Proteome of human HEK293T cells (whole-cell tryptic digest) [1-380 of 1901]

HEK293T is a human embryonic kidney cell line carrying adenovirus and SV40 large T antigen genes, widely used as a robust cell culture workhorse. Here, cells grown in serum-containing medium were lysed in deoxycholate buffer, and the proteins were digested with trypsin. The peptides were run without phosphopeptide enrichment on an Easy-nLC 1000 nanoflow chromatograph. The study used these cells to compare the performance of two generations of nanoflow LC systems in proteomics and phosphoproteomics.

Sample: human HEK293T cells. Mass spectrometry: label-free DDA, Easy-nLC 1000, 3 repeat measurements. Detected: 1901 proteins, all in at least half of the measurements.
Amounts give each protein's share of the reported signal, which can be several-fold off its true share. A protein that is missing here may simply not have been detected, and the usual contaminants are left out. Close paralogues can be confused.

• ACTG1/ACTB (Actin, cytoplasmic 2) — 3.7%
• H4C1 (Histone H4) — 3.3%
• HSP90AB1 (Heat shock protein HSP 90-beta) — 2.6%
• ENO1 (Alpha-enolase) — 2.1%
• HSPA8 (Heat shock cognate 71 kDa protein) — 1.8%
• HSPA1B/HSPA1A (Heat shock 70 kDa protein 1B) — 1.7%
• GAPDH (Glyceraldehyde-3-phosphate dehydrogenase) — 1.4%
• EEF1A1/EEF1A1P5 (Elongation factor 1-alpha 1) — 1.3%, detected in 2 of 3
• EEF2 (Elongation factor 2) — 1.2%
• PPIA (Peptidyl-prolyl cis-trans isomerase A) — 1.1%
• H2AZ2/H2AZ1 (Histone H2A.V) — 1%
• HSPD1 (60 kDa heat shock protein, mitochondrial) — 0.96%
• TUBB (Tubulin beta chain) — 0.95%
• PKM (Pyruvate kinase PKM) — 0.92%
• VIM (Vimentin) — 0.92%
• LDHB (L-lactate dehydrogenase B chain) — 0.92%
• HSP90AA1 (Heat shock protein HSP 90-alpha) — 0.91%
• TUBA1B/TUBA1A/TUBA4A/… (Tubulin alpha-1B chain) — 0.89%, detected in 2 of 3
• TPI1 (Triosephosphate isomerase) — 0.78%
• ALDOA (Fructose-bisphosphate aldolase A) — 0.77%
• H1-2 (Histone H1.2) — 0.76%
• RPS27A (Ubiquitin-ribosomal protein eS31 fusion protein) — 0.75%
• HNRNPA2B1 (Heterogeneous nuclear ribonucleoproteins A2/B1) — 0.69%
• HSPA5 (Endoplasmic reticulum chaperone BiP) — 0.66%
• CKB (Creatine kinase B-type) — 0.63%
• NCL (Nucleolin) — 0.59%
• NME2/NME2P1 (Nucleoside diphosphate kinase B) — 0.59%
• HNRNPK (Heterogeneous nuclear ribonucleoprotein K) — 0.57%
• TUBB4B (Tubulin beta-4B chain) — 0.55%
• PARP1 (Poly [ADP-ribose] polymerase 1) — 0.54%
• EIF4A1 (Eukaryotic initiation factor 4A-I) — 0.53%
• FASN (Fatty acid synthase) — 0.53%
• MIF (Macrophage migration inhibitory factor) — 0.51%
• PRDX1 (Peroxiredoxin-1) — 0.51%
• RPS3 (Small ribosomal subunit protein uS3) — 0.46%
• MDH2 (Malate dehydrogenase, mitochondrial) — 0.45%
• HNRNPU (Heterogeneous nuclear ribonucleoprotein U) — 0.45%
• H2BC13/H2BC14/H2BC15/… (Histone H2B type 1-L) — 0.45%, detected in 2 of 3
• H3C15/H3-4/H3-3A/… (Histone H3.2) — 0.44%
• EEF1G (Elongation factor 1-gamma) — 0.41%
• YWHAE (14-3-3 protein epsilon) — 0.41%
• SLC25A5 (ADP/ATP translocase 2) — 0.39%
• H1-4 (Histone H1.4) — 0.37%
• RPL4 (Large ribosomal subunit protein uL4) — 0.37%
• PGK1 (Phosphoglycerate kinase 1) — 0.36%
• CFL1 (Cofilin-1) — 0.36%
• HSPA9 (Stress-70 protein, mitochondrial) — 0.35%
• RPS8 (Small ribosomal subunit protein eS8) — 0.34%
• UBA1 (Ubiquitin-like modifier-activating enzyme 1) — 0.33%
• RPS3A (Small ribosomal subunit protein eS1) — 0.33%
• HSP90B1 (Endoplasmin) — 0.33%
• RAN (GTP-binding nuclear protein Ran) — 0.33%
• CA2 (Carbonic anhydrase 2) — 0.32%
• CCT2 (T-complex protein 1 subunit beta) — 0.3%
• ATP5F1A (ATP synthase F(1) complex subunit alpha, mitochondrial) — 0.3%
• CCT3 (T-complex protein 1 subunit gamma) — 0.3%
• HNRNPC (Heterogeneous nuclear ribonucleoproteins C1/C2) — 0.29%
• RPL7A (Large ribosomal subunit protein eL8) — 0.29%
• RPL12 (Large ribosomal subunit protein uL11) — 0.28%
• PHGDH (D-3-phosphoglycerate dehydrogenase) — 0.28%
• RACK1 (Small ribosomal subunit protein RACK1) — 0.28%
• VCP (Transitional endoplasmic reticulum ATPase) — 0.28%
• PFN1 (Profilin-1) — 0.28%
• RPS18 (Small ribosomal subunit protein uS13) — 0.28%
• CCT8 (T-complex protein 1 subunit theta) — 0.28%
• HNRNPA1/HNRNPA1L2 (Heterogeneous nuclear ribonucleoprotein A1) — 0.27%
• YWHAZ (14-3-3 protein zeta/delta) — 0.27%
• TCP1 (T-complex protein 1 subunit alpha) — 0.26%
• RPSA (Small ribosomal subunit protein uS2) — 0.26%
• CLTC (Clathrin heavy chain 1) — 0.26%
• DHX9 (ATP-dependent RNA helicase A) — 0.26%
• PABPC1/PABPC3 (Polyadenylate-binding protein 1) — 0.26%
• NPM1 (Nucleophosmin) — 0.26%
• PLS3 (Plastin-3) — 0.26%
• DDX17 (Probable ATP-dependent RNA helicase DDX17) — 0.25%
• RPS2 (Small ribosomal subunit protein uS5) — 0.25%
• HNRNPH1 (Heterogeneous nuclear ribonucleoprotein H) — 0.25%
• RPS9 (Small ribosomal subunit protein uS4) — 0.25%
• ATP5F1B (ATP synthase F(1) complex subunit beta, mitochondrial) — 0.25%
• CCT4 (T-complex protein 1 subunit delta) — 0.24%
• PDIA3 (Protein disulfide-isomerase A3) — 0.24%
• MTHFD1 (C-1-tetrahydrofolate synthase, cytoplasmic) — 0.24%
• PRKDC (DNA-dependent protein kinase catalytic subunit) — 0.24%
• LDHA (L-lactate dehydrogenase A chain) — 0.24%
• PGAM1 (Phosphoglycerate mutase 1) — 0.24%
• TXN (Thioredoxin) — 0.23%
• RPL11 (Large ribosomal subunit protein uL5) — 0.23%
• TKT (Transketolase) — 0.23%
• ATP1A1 (Sodium/potassium-transporting ATPase subunit alpha-1) — 0.23%
• RPS6 (Small ribosomal subunit protein eS6) — 0.23%
• HSPA4 (Heat shock 70 kDa protein 4) — 0.23%
• HSPE1 (10 kDa heat shock protein, mitochondrial) — 0.23%
• DDX39B (Spliceosome RNA helicase DDX39B) — 0.22%
• RPLP0/RPLP0P6 (Large ribosomal subunit protein uL10) — 0.22%
• EIF5A/EIF5AL1/EIF5A2 (Eukaryotic translation initiation factor 5A-1) — 0.22%
• PTBP1 (Polypyrimidine tract-binding protein 1) — 0.22%
• ILF3 (Interleukin enhancer-binding factor 3) — 0.22%
• CCT7 (T-complex protein 1 subunit eta) — 0.21%
• STIP1 (Stress-induced-phosphoprotein 1) — 0.21%
• RPL6 (Large ribosomal subunit protein eL6) — 0.21%
• RPL13 (Large ribosomal subunit protein eL13) — 0.21%
• HNRNPD (Heterogeneous nuclear ribonucleoprotein D0) — 0.2%
• PA2G4 (Proliferation-associated protein 2G4) — 0.2%
• XRCC6 (X-ray repair cross-complementing protein 6) — 0.2%
• VDAC1 (Non-selective voltage-gated ion channel VDAC1) — 0.2%
• RPS19 (Small ribosomal subunit protein eS19) — 0.2%
• RPS11 (Small ribosomal subunit protein uS17) — 0.19%
• IMPDH2 (Inosine-5'-monophosphate dehydrogenase 2) — 0.19%
• RPLP2 (Large ribosomal subunit protein P2) — 0.19%
• EEF1D (Elongation factor 1-delta) — 0.19%
• DDX5 (Probable ATP-dependent RNA helicase DDX5) — 0.19%
• TAGLN2 (Transgelin-2) — 0.19%
• HNRNPM (Heterogeneous nuclear ribonucleoprotein M) — 0.19%
• RPS25 (Small ribosomal subunit protein eS25) — 0.18%
• GSTP1 (Glutathione S-transferase P) — 0.18%
• RPS4X/RPS4Y2/RPS4Y1 (Small ribosomal subunit protein eS4, X isoform) — 0.18%
• RPL5 (Large ribosomal subunit protein uL18) — 0.18%
• SFPQ (Splicing factor, proline- and glutamine-rich) — 0.18%
• RPL23A (Large ribosomal subunit protein uL23) — 0.17%
• RPL3 (Large ribosomal subunit protein uL3) — 0.17%
• P4HB (Protein disulfide-isomerase) — 0.17%
• CCT5 (T-complex protein 1 subunit epsilon) — 0.17%
• SERBP1 (SERPINE1 mRNA-binding protein 1) — 0.17%
• PDIA4 (Protein disulfide-isomerase A4) — 0.17%
• PDIA6 (Protein disulfide-isomerase A6) — 0.16%
• RPL7 (Large ribosomal subunit protein uL30) — 0.16%
• CACYBP (Calcyclin-binding protein) — 0.16%
• PCBP2/PCBP3 (Poly(rC)-binding protein 2) — 0.16%
• PCNA (Proliferating cell nuclear antigen) — 0.16%
• FLNA (Filamin-A) — 0.16%
• AHCY (Adenosylhomocysteinase) — 0.16%
• CALR (Calreticulin) — 0.16%
• PCBP1 (Poly(rC)-binding protein 1) — 0.16%
• FKBP4 (Peptidyl-prolyl cis-trans isomerase FKBP4) — 0.15%
• CCT6A (T-complex protein 1 subunit zeta) — 0.15%
• RPL18 (Large ribosomal subunit protein eL18) — 0.15%
• RPS14 (Small ribosomal subunit protein uS11) — 0.15%
• RPS20 (Small ribosomal subunit protein uS10) — 0.15%
• PAICS (Bifunctional phosphoribosylaminoimidazole carboxylase/phosphoribosylaminoimidazole succinocarboxamide synthetase) — 0.15%
• MYH9 (Myosin-9) — 0.15%
• NONO (Non-POU domain-containing octamer-binding protein) — 0.15%
• ACTN4 (Alpha-actinin-4) — 0.15%
• KHSRP (Far upstream element-binding protein 2) — 0.14%
• HNRNPL (Heterogeneous nuclear ribonucleoprotein L) — 0.14%
• CANX (Calnexin) — 0.14%
• ANP32A (Acidic leucine-rich nuclear phosphoprotein 32 family member A) — 0.14%
• RPL13A (Large ribosomal subunit protein uL13) — 0.14%
• XRCC5 (X-ray repair cross-complementing protein 5) — 0.14%
• HSPH1 (Heat shock protein 105 kDa) — 0.13%
• VDAC2 (Non-selective voltage-gated ion channel VDAC2) — 0.13%
• YARS1 (Tyrosine--tRNA ligase, cytoplasmic) — 0.13%
• LRPPRC (Leucine-rich PPR motif-containing protein, mitochondrial) — 0.13%
• VCL (Vinculin) — 0.13%
• RPL10A (Large ribosomal subunit protein uL1) — 0.13%
• IPO8 (Importin-8) — 0.13%
• PARK7 (Parkinson disease protein 7) — 0.13%
• RPL30 (Large ribosomal subunit protein eL30) — 0.13%
• PRDX6 (Peroxiredoxin-6) — 0.13%
• LMNB1 (Lamin-B1) — 0.13%
• GANAB (Neutral alpha-glucosidase AB) — 0.13%
• EPRS1 (Bifunctional glutamate/proline--tRNA ligase) — 0.13%
• RANBP1 (Ran-specific GTPase-activating protein) — 0.13%
• RPL8 (Large ribosomal subunit protein uL2) — 0.13%
• RPL14 (Large ribosomal subunit protein eL14) — 0.13%
• RPL18A (Large ribosomal subunit protein eL20) — 0.13%
• GOT2 (Aspartate aminotransferase, mitochondrial) — 0.12%
• RPL27A (Large ribosomal subunit protein uL15) — 0.12%
• PTGES3 (Prostaglandin E synthase 3) — 0.12%
• DDX3X/DDX3Y (ATP-dependent RNA helicase DDX3X) — 0.12%
• RPL15 (Large ribosomal subunit protein eL15) — 0.12%
• TMPO (Lamina-associated polypeptide 2, isoforms beta/gamma) — 0.12%
• SND1 (Staphylococcal nuclease domain-containing protein 1) — 0.12%
• PPA1 (Inorganic pyrophosphatase) — 0.12%
• ANXA5 (Annexin A5) — 0.12%
• PYGL (Glycogen phosphorylase, liver form) — 0.12%
• EIF4G1 (Eukaryotic translation initiation factor 4 gamma 1) — 0.12%
• DYNC1H1 (Cytoplasmic dynein 1 heavy chain 1) — 0.12%
• NAP1L1 (Nucleosome assembly protein 1-like 1) — 0.12%
• PEBP1 (Phosphatidylethanolamine-binding protein 1) — 0.12%
• RPS12 (Small ribosomal subunit protein eS12) — 0.12%
• GPI (Glucose-6-phosphate isomerase) — 0.12%
• HNRNPA3 (Heterogeneous nuclear ribonucleoprotein A3) — 0.11%
• PHB1 (Prohibitin 1) — 0.11%
• DDX21 (Nucleolar RNA helicase 2) — 0.11%
• NACA (Nascent polypeptide-associated complex subunit alpha) — 0.11%
• RPS13 (Small ribosomal subunit protein uS15) — 0.11%
• SOD1 (Superoxide dismutase [Cu-Zn]) — 0.11%
• DARS1 (Aspartate--tRNA ligase, cytoplasmic) — 0.11%
• SRSF1 (Serine/arginine-rich splicing factor 1) — 0.11%
• MDH1 (Malate dehydrogenase, cytoplasmic) — 0.11%
• MATR3 (Matrin-3) — 0.11%
• TRIM28 (Transcription intermediary factor 1-beta) — 0.11%
• TUFM (Elongation factor Tu, mitochondrial) — 0.11%
• PPIB (Peptidyl-prolyl cis-trans isomerase B) — 0.11%
• RPS28 (Small ribosomal subunit protein eS28) — 0.11%
• FUS (RNA-binding protein FUS) — 0.11%
• PHB2 (Prohibitin-2) — 0.1%
• YWHAB (14-3-3 protein beta/alpha) — 0.1%
• H2AC14/H2AC12/H2AJ/… (Histone H2A type 1-J) — 0.1%
• IGF2BP1 (Insulin-like growth factor 2 mRNA-binding protein 1) — 0.1%
• RPL19 (Large ribosomal subunit protein eL19) — 0.1%
• GDI2 (Rab GDP dissociation inhibitor beta) — 0.1%
• HNRNPAB (Heterogeneous nuclear ribonucleoprotein A/B) — 0.099%
• LMNA (Prelamin-A/C) — 0.099%
• YWHAQ (14-3-3 protein theta) — 0.099%
• PPP2R1A (Serine/threonine-protein phosphatase 2A 65 kDa regulatory subunit A alpha isoform) — 0.098%
• EIF2S3/EIF2S3B (Eukaryotic translation initiation factor 2 subunit 3) — 0.097%
• SUPT16H (FACT complex subunit SPT16) — 0.096%
• TARS1 (Threonine--tRNA ligase 1, cytoplasmic) — 0.095%
• CSE1L (Exportin-2) — 0.094%
• STRAP (Serine-threonine kinase receptor-associated protein) — 0.092%
• RPL35 (Large ribosomal subunit protein uL29) — 0.092%
• YBX1 (Y-box-binding protein 1) — 0.091%
• RPL27 (Large ribosomal subunit protein eL27) — 0.091%
• RPL29 (Large ribosomal subunit protein eL29) — 0.089%
• RPL26/RPL26L1 (Large ribosomal subunit protein uL24) — 0.089%
• RPS17 (Small ribosomal subunit protein eS17) — 0.088%
• KPNA2 (Importin subunit alpha-1) — 0.088%
• ILF2 (Interleukin enhancer-binding factor 2) — 0.088%
• RPS27 (Small ribosomal subunit protein eS27) — 0.087%
• RPL9 (Large ribosomal subunit protein uL6) — 0.086%
• RPS15A (Small ribosomal subunit protein uS8) — 0.086%
• EIF3C/EIF3CL (Eukaryotic translation initiation factor 3 subunit C) — 0.085%
• ACLY (ATP-citrate synthase) — 0.083%
• HNRNPR (Heterogeneous nuclear ribonucleoprotein R) — 0.083%
• RPS5 (Small ribosomal subunit protein uS7) — 0.083%
• RPN1 (Dolichyl-diphosphooligosaccharide--protein glycosyltransferase subunit 1) — 0.082%
• ANXA2/ANXA2P2 (Annexin A2) — 0.081%
• RPL10 (Large ribosomal subunit protein uL16) — 0.081%
• RPL22 (Large ribosomal subunit protein eL22) — 0.081%
• RBMX/RBMXL1 (RNA-binding motif protein, X chromosome) — 0.081%
• MACROH2A1 (Core histone macro-H2A.1) — 0.081%
• RPS21 (Small ribosomal subunit protein eS21) — 0.08%
• CAND1 (Cullin-associated NEDD8-dissociated protein 1) — 0.08%
• TRAP1 (Heat shock protein 75 kDa, mitochondrial) — 0.08%
• EIF3L (Eukaryotic translation initiation factor 3 subunit L) — 0.08%
• PRMT1 (Protein arginine N-methyltransferase 1) — 0.079%
• TLN1 (Talin-1) — 0.079%
• IPO5 (Importin-5) — 0.079%
• CBX3 (Chromobox protein homolog 3) — 0.077%
• RPL31 (Large ribosomal subunit protein eL31) — 0.077%
• FHL1 (Four and a half LIM domains protein 1) — 0.077%
• PDCD6IP (Programmed cell death 6-interacting protein) — 0.077%
• ALYREF (THO complex subunit 4) — 0.077%
• TALDO1 (Transaldolase) — 0.076%
• EIF3A (Eukaryotic translation initiation factor 3 subunit A) — 0.076%
• RARS1 (Arginine--tRNA ligase, cytoplasmic) — 0.076%
• LARS1 (Leucine--tRNA ligase, cytoplasmic) — 0.075%
• SET (Protein SET) — 0.075%
• PRDX4 (Peroxiredoxin-4) — 0.075%
• PSAT1 (Phosphoserine aminotransferase) — 0.074%
• RPS16 (Small ribosomal subunit protein uS9) — 0.074%
• NASP (Nuclear autoantigenic sperm protein) — 0.073%
• SF3B3 (Splicing factor 3B subunit 3) — 0.072%
• EEF1B2 (Elongation factor 1-beta) — 0.072%
• AK2 (Adenylate kinase 2, mitochondrial) — 0.072%
• UCHL1 (Ubiquitin carboxyl-terminal hydrolase isozyme L1) — 0.071%
• CAD (Multifunctional protein CAD) — 0.071%
• HMGB1 (High mobility group protein B1) — 0.071%
• PTMA (Prothymosin alpha) — 0.071%
• HPRT1 (Hypoxanthine-guanine phosphoribosyltransferase) — 0.071%
• KPNB1 (Importin subunit beta-1) — 0.07%
• ARF1/ARF3 (ADP-ribosylation factor 1) — 0.07%
• RPL17 (Large ribosomal subunit protein uL22) — 0.07%
• RPL24 (Large ribosomal subunit protein eL24) — 0.07%
• PRKCSH (Glucosidase 2 subunit beta) — 0.07%
• SLC25A3 (Solute carrier family 25 member 3) — 0.069%
• GLO1 (Lactoylglutathione lyase) — 0.069%
• SYNCRIP (Heterogeneous nuclear ribonucleoprotein Q) — 0.068%
• PRPF8 (Pre-mRNA-processing-splicing factor 8) — 0.068%
• SUMO2/SUMO4/SUMO3 (Small ubiquitin-related modifier 2) — 0.068%
• PSMA6 (Proteasome subunit alpha type-6) — 0.067%
• CRABP2 (Cellular retinoic acid-binding protein 2) — 0.067%
• GART (Trifunctional purine biosynthetic protein adenosine-3) — 0.067%
• ATIC (Bifunctional purine biosynthesis protein ATIC) — 0.067%
• MSN (Moesin) — 0.067%
• TPT1 (Translationally-controlled tumor protein) — 0.067%
• TOP1 (DNA topoisomerase 1) — 0.066%
• RANGAP1 (Ran GTPase-activating protein 1) — 0.066%
• CS (Citrate synthase, mitochondrial) — 0.066%
• SSB (Lupus La protein) — 0.065%
• RUVBL2 (RuvB-like 2) — 0.065%
• SNRNP200 (U5 small nuclear ribonucleoprotein 200 kDa helicase) — 0.065%
• AARS1 (Alanine--tRNA ligase, cytoplasmic) — 0.065%
• FEN1 (Flap endonuclease 1) — 0.064%
• COPA (Coatomer subunit alpha) — 0.064%
• ST13/ST13P4/ST13P5 (Hsc70-interacting protein) — 0.064%
• SRSF3 (Serine/arginine-rich splicing factor 3) — 0.063%
• SHMT2 (Serine hydroxymethyltransferase, mitochondrial) — 0.063%
• RBBP7 (Histone-binding protein RBBP7) — 0.063%
• RAB6A/RAB6B (Ras-related protein Rab-6A) — 0.062%
• PSMD11 (26S proteasome non-ATPase regulatory subunit 11) — 0.062%
• RPL28 (Large ribosomal subunit protein eL28) — 0.062%
• MAPRE1 (Microtubule-associated protein RP/EB family member 1) — 0.062%
• YWHAG (14-3-3 protein gamma) — 0.062%
• ETFA (Electron transfer flavoprotein subunit alpha, mitochondrial) — 0.062%
• EIF3B (Eukaryotic translation initiation factor 3 subunit B) — 0.061%
• PGD (6-phosphogluconate dehydrogenase, decarboxylating) — 0.061%
• NAP1L4 (Nucleosome assembly protein 1-like 4) — 0.061%
• FLNB (Filamin-B) — 0.061%
• EFTUD2 (116 kDa U5 small nuclear ribonucleoprotein component) — 0.061%
• SRSF6 (Serine/arginine-rich splicing factor 6) — 0.06%
• TFRC (Transferrin receptor protein 1) — 0.06%
• TPM3 (Tropomyosin alpha-3 chain) — 0.06%
• NOP56 (Nucleolar protein 56) — 0.06%
• PRDX3 (Thioredoxin-dependent peroxide reductase, mitochondrial) — 0.06%
• ARHGDIA (Rho GDP-dissociation inhibitor 1) — 0.059%
• OAT (Ornithine aminotransferase, mitochondrial) — 0.059%
• DNAJA1 (DnaJ homolog subfamily A member 1) — 0.059%
• SPTAN1 (Spectrin alpha chain, non-erythrocytic 1) — 0.058%
• ELAVL1 (ELAV-like protein 1) — 0.057%
• APEX1 (DNA repair nuclease/redox regulator APEX1) — 0.056%
• MCM2 (DNA replication licensing factor MCM2) — 0.056%
• EIF4A3 (Eukaryotic initiation factor 4A-III) — 0.056%
• RPL36 (Large ribosomal subunit protein eL36) — 0.056%
• CLIC1 (Chloride intracellular channel protein 1) — 0.056%
• RUVBL1 (RuvB-like 1) — 0.056%
• ALDH18A1 (Delta-1-pyrroline-5-carboxylate synthase) — 0.056%
• UBE2N/UBE2NL (Ubiquitin-conjugating enzyme E2 N) — 0.056%
• C1QBP (Complement component 1 Q subcomponent-binding protein, mitochondrial) — 0.056%
• SLC3A2 (Amino acid transporter heavy chain SLC3A2) — 0.056%
• ACAT1 (Acetyl-CoA acetyltransferase, mitochondrial) — 0.056%
• IARS1 (Isoleucine--tRNA ligase, cytoplasmic) — 0.056%
• PRPF19 (Pre-mRNA-processing factor 19) — 0.055%
• PSMA7/PSMA8 (Proteasome subunit alpha type-7) — 0.055%
• FUBP1 (Far upstream element-binding protein 1) — 0.055%
• PRDX2 (Peroxiredoxin-2) — 0.055%
• NUDC (Nuclear migration protein nudC) — 0.055%
• CSTB (Cystatin-B) — 0.054%
• RPL23 (Large ribosomal subunit protein uL14) — 0.054%
• SF3B1 (Splicing factor 3B subunit 1) — 0.054%
• SRPRB (Signal recognition particle receptor subunit beta) — 0.054%
• CNBP (CCHC-type zinc finger nucleic acid binding protein) — 0.054%
• DDB1 (DNA damage-binding protein 1) — 0.054%
• NOP58 (Nucleolar protein 58) — 0.054%
• CAP1 (Adenylyl cyclase-associated protein 1) — 0.054%
• LRRC59 (Leucine-rich repeat-containing protein 59) — 0.054%
• MAP4 (Microtubule-associated protein 4) — 0.053%
• CTPS1 (CTP synthase 1) — 0.053%
• BSG (Basigin) — 0.052%
• LTA4H (Leukotriene A-4 hydrolase) — 0.05%
• DCTPP1 (dCTP pyrophosphatase 1) — 0.05%
• CDK1 (Cyclin-dependent kinase 1) — 0.05%
• HYOU1 (Hypoxia up-regulated protein 1) — 0.05%
• TOP2A (DNA topoisomerase 2-alpha) — 0.049%
• RBBP4 (Histone-binding protein RBBP4) — 0.049%
• DSTN (Destrin) — 0.049%
• DUT (Deoxyuridine 5'-triphosphate nucleotidohydrolase, mitochondrial) — 0.049%
• RSL1D1 (Ribosomal L1 domain-containing protein 1) — 0.048%
• SRRM2 (Serine/arginine repetitive matrix protein 2) — 0.048%
• PSMD3 (26S proteasome non-ATPase regulatory subunit 3) — 0.048%
• SFXN1 (Sideroflexin-1) — 0.048%
• UQCRC2 (Cytochrome b-c1 complex subunit 2, mitochondrial) — 0.047%
• ERH (Enhancer of rudimentary homolog) — 0.047%
• RPL32 (Large ribosomal subunit protein eL32) — 0.047%
• RPS24 (Small ribosomal subunit protein eS24) — 0.047%
• MCM4 (DNA replication licensing factor MCM4) — 0.047%
• SARNP (SAP domain-containing ribonucleoprotein) — 0.047%
• CKAP4 (Cytoskeleton-associated protein 4) — 0.047%
• RPS23 (Small ribosomal subunit protein uS12) — 0.047%
• UQCRC1 (Cytochrome b-c1 complex subunit 1, mitochondrial) — 0.046%
• RAB11A/RAB11B (Ras-related protein Rab-11A) — 0.046%
• NPEPPS/NPEPPSL1 (Puromycin-sensitive aminopeptidase) — 0.046%
• G3BP1 (Ras GTPase-activating protein-binding protein 1) — 0.046%
• ALDOC (Fructose-bisphosphate aldolase C) — 0.046%
• PPP1CC/PPP1CA (Serine/threonine-protein phosphatase PP1-gamma catalytic subunit) — 0.046%
• MCM6 (DNA replication licensing factor MCM6) — 0.046%
• RNH1 (Ribonuclease inhibitor) — 0.046%
• EIF3I (Eukaryotic translation initiation factor 3 subunit I) — 0.046%
• AIFM1 (Apoptosis-inducing factor 1, mitochondrial) — 0.045%
• FKBP1A (Peptidyl-prolyl cis-trans isomerase FKBP1A) — 0.045%
• PSMA3 (Proteasome subunit alpha type-3) — 0.045%
• CBR1 (Carbonyl reductase [NADPH] 1) — 0.045%
• DHX15 (ATP-dependent RNA helicase DHX15) — 0.045%
• STMN1 (Stathmin) — 0.045%
• TCOF1 (Treacle protein) — 0.045%
• EIF3E (Eukaryotic translation initiation factor 3 subunit E) — 0.044%
• FAU (Ubiquitin-like FUBI-ribosomal protein eS30 fusion protein) — 0.044%
• HDGF (Hepatoma-derived growth factor) — 0.044%
• SNU13 (NHP2-like protein 1) — 0.044%

Cytoplasmic actin, histones, HSP90 and HSP70 chaperones, and glycolytic enzymes such as enolase, GAPDH, pyruvate kinase and aldolase lead the list, as expected for a proliferating cultured cell line. Translation elongation factors, ribosomal proteins and hnRNPs are also prominent. Vimentin and brain-type creatine kinase B are abundant, in keeping with the neuronal-like character of this line despite its embryonic kidney origin. Values are each protein's share of total protein intensity, not absolute amounts. The three replicates are technical repeats of a single sample.